# AHSG, Alpha-2-HS-glycoprotein, Felis catus

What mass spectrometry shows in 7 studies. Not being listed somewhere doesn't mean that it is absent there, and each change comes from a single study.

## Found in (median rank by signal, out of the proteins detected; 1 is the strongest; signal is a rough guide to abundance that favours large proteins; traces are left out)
- blood serum  rank 38 of 860 (2 studies, 25 to 50)
- blood  rank 15 of 55 (1 study)
- connective tissue  rank 120 of 1800 (1 study)
- renal medulla  rank 160 of 2400 (1 study)
- urine  rank 53 of 200 (1 study)
- renal cortex  rank 520 of 2600 (1 study)
- skeletal muscle  rank 1100 of 2100 (1 study)
- brain  rank 930 of 1300 (1 study)